## Acidic pH 6.4 versus pH 7.4 in normoxic human SW1222 colorectal cancer cells

SW1222 human colorectal cancer cells were grown under normal oxygen in medium at either pH 6.4 or pH 7.4. This separates the effect of extracellular acidosis alone from that of hypoxia. The line was chosen because it tolerates acidic conditions.

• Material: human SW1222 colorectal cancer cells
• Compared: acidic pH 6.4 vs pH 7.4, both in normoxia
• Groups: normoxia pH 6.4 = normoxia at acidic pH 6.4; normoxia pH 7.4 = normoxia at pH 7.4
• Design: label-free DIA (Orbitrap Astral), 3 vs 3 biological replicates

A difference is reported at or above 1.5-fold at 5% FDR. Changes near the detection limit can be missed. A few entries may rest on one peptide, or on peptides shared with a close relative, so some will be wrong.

Of 8712 proteins compared, 3 were higher and none lower in “normoxia pH 6.4” than in “normoxia pH 7.4”.

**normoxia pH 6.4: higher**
Gene	Protein	Factor	Consistent replicates
AKR1C2	Aldo-keto reductase family 1 member C2	3.8×	3/3
AKR1B10	Aldo-keto reductase family 1 member B10	3.6×	3/3
AKR1C3	Aldo-keto reductase family 1 member C3	2.9×	3/3

Three proteins are called higher at pH 6.4 and none lower, all of them aldo-keto reductases: AKR1C2, AKR1C3 and AKR1B10. These belong to a family often induced by oxidative and electrophilic stress.